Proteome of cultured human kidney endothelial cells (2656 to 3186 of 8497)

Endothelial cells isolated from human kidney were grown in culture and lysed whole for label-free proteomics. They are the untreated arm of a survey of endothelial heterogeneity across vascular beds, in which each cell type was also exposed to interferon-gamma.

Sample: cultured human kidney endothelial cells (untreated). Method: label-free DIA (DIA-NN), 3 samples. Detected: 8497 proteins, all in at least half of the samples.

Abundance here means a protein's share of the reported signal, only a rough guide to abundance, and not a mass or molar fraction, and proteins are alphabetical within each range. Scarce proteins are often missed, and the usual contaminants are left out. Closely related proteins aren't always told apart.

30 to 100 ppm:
- AAAS
- AASS
- ABCA3
- ABCF3
- ABHD11
- ACACA
- ACOX1
- ACSL1
- ACTR10
- ADI1
- AGFG1
- AK4
- ALCAM
- AP1G2
- APIP
- ARAP3
- ARFGAP1
- ARFGAP3
- ARFGEF1
- ARHGEF17
- ARHGEF2
- ARIH1
- ASCC2
- ATAD1
- ATP13A1
- ATXN2
- B3GAT3
- BABAM2
- BAG2
- BAZ1B
- BCAP29
- BCAS2
- BCCIP
- BCR
- BDH2
- BMX
- BRD4
- BST1
- BYSL
- C8orf82
- CAMK2G
- CARD19
- CASP4
- CBR3
- CBX5
- CCNY
- CD2AP
- CDC123
- CDC42EP1
- CDIPT
- CDK1
- CDK5RAP3
- CDK9
- CEBPZ
- CFDP1
- CHERP
- CHMP6
- CIAO1
- CISD1
- CLPX
- CLUH
- CNPY4
- CNTNAP3B/CNTNAP3
- COBLL1
- COL12A1
- COMMD1
- COMMD10
- COMMD2
- COMMD8
- CPNE2
- CPQ
- CPSF2
- CPSF3
- CRELD2
- CSNK1G2/CSNK1G1/CSNK1G3
- CSTF2T
- CSTF3
- CTBP2
- CTHRC1
- CTIF
- CTPS2
- CTTNBP2NL
- CUL5
- CYFIP2
- DAG1
- DAPK3
- DARS2
- DBT
- DCTD
- DCXR
- DDI2
- DDRGK1
- DDX24
- DDX39A
- DDX47
- DDX56
- DERA
- DERPC
- DHCR24
- DHX37
- DNAAF5
- DNAH9
- DNAJB6
- DNAJC19
- DNMBP
- DOCK1
- DOCK6
- DOHH
- DPY30
- DRG2
- DTD1
- EGLN1
- EIF2B1
- EIF2B2
- ELMO2
- EMC3
- EML3
- EML4
- ENDOG
- EPHB4
- EPN1
- EPN2
- ERC1
- ERMP1
- EXOC5
- EXOC6B
- EXOC8
- EXOSC3
- EXOSC4
- FAH
- FAM120B
- FHIP2A
- FHL1
- FHL3
- FKBP11
- FMNL2
- FNDC3A
- FRMD8
- FYCO1
- GABARAPL2
- GALNT7
- GCSH
- GEMIN5
- GGT5
- GJA1
- GLYR1
- GMPR
- GNB4
- GNPDA2
- GOLGA3
- GOSR1
- GOSR2
- GRSF1
- GSK3B
- GTF2F1
- GUK1
- HCCS
- HDHD5
- HIP1
- HNRNPLL
- HOOK3
- HSBP1
- HSPA13
- IFT27
- ITGB5
- IWS1
- KGD4
- KIF13A
- KIF13B
- KIFBP
- KRR1
- LAMA5
- LAMTOR2
- LARS2
- LAS1L
- LCMT1
- LIG4
- LIPA
- LMAN2L
- LMF2
- LPCAT1
- LRCH3
- LRRFIP1
- LRRFIP2
- LSS
- LUC7L
- M6PR
- MAK16
- MAN2B2
- MAP1A
- MAP2K3
- MARCHF5
- MCCC2
- MCM2
- MEAK7
- MESD
- MFAP2
- MGLL
- MICAL1
- MMP1
- MPHOSPH10
- MPI
- MPRIP
- MRE11
- MROH1
- MRPL24
- MRPL27
- MRPL28
- MRPL3
- MRPL4
- MRPL40
- MRPL53
- MRPL9
- MRPS15
- MRPS18B
- MRPS24
- MRPS27
- MRPS28
- MRPS6
- MRRF
- MSH6
- MSRB3
- MT-ND4
- MT-ND5
- MTHFD2
- MTMR2
- MX1
- MYCBP2
- MYO9B
- NAPRT
- NDUFA3
- NDUFB5
- NHERF1
- NHERF2
- NHLRC2
- NME3
- NMT2
- NOL9
- NOSIP
- NRBP1
- NUDT4B/NUDT11/NUDT4
- NUP160
- NUP188
- NUP35
- NUP58
- NUP88
- NVL
- NXF1
- OGA
- OSBPL8
- OSBPL9
- OXA1L
- P2RX4
- PACS1
- PCCB
- PCDH12
- PCID2
- PCYT2
- PDCD10
- PDE12
- PGGT1B
- PHF2
- PHIP
- PHLDB1
- PIEZO1
- PIGS
- PIN4
- PKLR
- PLD1
- PLEKHO2
- PLIN2
- PLSCR3
- PNPLA6
- POGLUT1
- POGLUT3
- POLDIP2
- POLR1G
- POLR2C
- POLR2I
- PPP1R8
- PPP2R5E
- PRKRA
- PRPF38A
- PRRC2B
- PRRC2C
- PSME3IP1
- PTCD3
- PTDSS1
- PTPN23
- PUM1
- PWP2
- PYCR2
- PYM1
- RAB11FIP5
- RAB21
- RAB3GAP1
- RAD50
- RAPH1
- RBFOX2
- RBM10
- RBM22
- RBM42
- RCL1
- RHOB
- RIPOR1
- RNF181
- RNF20
- ROCK1
- ROCK2
- RPF2
- RPS6KA3
- RRAGA
- RRAGB/RRAGA
- RRAS2
- RRP36
- SAP30BP
- SCAF11
- SCRIB
- SENP3
- SEPTIN6
- SETD3
- SH3D19
- SH3GLB2
- SH3KBP1
- SHFL
- SLC12A9
- SLC25A12
- SLC25A4
- SLC27A4
- SLC2A1
- SLC35F6
- SLC43A3
- SMAD1/SMAD5
- SMAGP
- SMAP1
- SMARCA4
- SMARCC2
- SMARCD2
- SMC2
- SMNDC1
- SMTN
- SNAP29
- SNAP91/PICALM
- SNAPIN
- SNX18
- SNX27
- SNX5
- SPECC1L
- SPHK1
- SRGAP2
- SRPK1
- SSH1
- STAG1
- STAM
- STAT6
- STRN4
- STX4
- STX5
- STX8
- STXBP1
- SULT1A3/SULT1A4
- SYNJ2
- TAOK3
- TAP1
- TBC1D22A
- TBC1D4
- TBCE
- TBL3
- TCEAL1
- TEK
- TEX10
- THOC2
- TIMM44
- TM7SF3
- TM9SF1
- TMBIM1
- TMED1
- TMEM263
- TMEM35A
- TMEM97
- TMPO
- TOM1
- TP53I11
- TP53RK
- TPD52
- TPMT
- TPRKB
- TRA2A
- TRAK1
- TRIM21
- TRIP12
- TRRAP
- TSC22D4
- TSR1
- TTC38
- TXN2
- UACA
- UBAP2
- UBE2G1
- UBE3C
- UBE4A
- UBTD1
- UCKL1
- UNC119
- UPF2
- UTP20
- VAMP7
- VMP1
- VPS11
- VPS16
- VPS26B
- VPS28
- VPS33A
- VPS37A
- VPS51
- WASH6P
- WASHC3
- WASHC5
- WASL
- WDFY1
- WDR12
- WDR36
- WDR43
- WDR5
- WIPF1
- WIPF2
- WLS
- XPO5
- YLPM1
- YME1L1
- ZC3HAV1L
- ZPR1

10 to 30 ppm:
- ACADSB
- ADAM17
- AHCYL1
- ANGPTL4
- ANO6
- APOO
- ARGLU1
- ARL6IP4
- ARMC10
- BCL2L1
- BLOC1S2
- CCZ1B/CCZ1
- CD2BP2
- CDKN1A
- CDKN2A
- CELF2
- DIS3
- DIS3L2
- DLG1
- DNASE1L1
- DUSP12
- EXOC1
- EXOSC8
- FAF1
- FILIP1L
- FOXK1
- FXR2
- GGCX
- GOLIM4
- HARS2
- HK2
- IRF3
- ITPR2
- KDM3B
- KDR
- LARP4
- LARP4B
- LIMK1
- LIN7C
- LRRC8C
- MEPCE
- MFN2
- MGAT1
- MPZL1
- MRPS12
- MTCH1
- NBAS
- NELFCD
- NELFE
- NOL4L
- NOL6
- NUDT14
- NUFIP2
- PALLD
- PAPOLA
- PARVB
- PAXX
- PCK2
- PDLIM3
- PDPR
- PKN2
- PTX3
- PUM3
- PURB
- RAB28
- RAB3B
- RABL6
- RNF126
- RNMT
- SCO1
- SDAD1
- SERF2
- SHROOM4
- SIDT2
- SIGMAR1
- SIN3A
- SIRPA
- SLC33A1
- SMC4
- SOAT1
- SPG21
- SSU72
- STAT5A/STAT5B
- THY1
- TNFRSF10B
- TOR4A
- TRADD
- TRAPPC5
- TRIP4
- TYMS
- USP15
- USP8
- UTP14A
- UTP4
- VPS26C
- WASHC4
- WDR82
- ZNF318
- ZNF638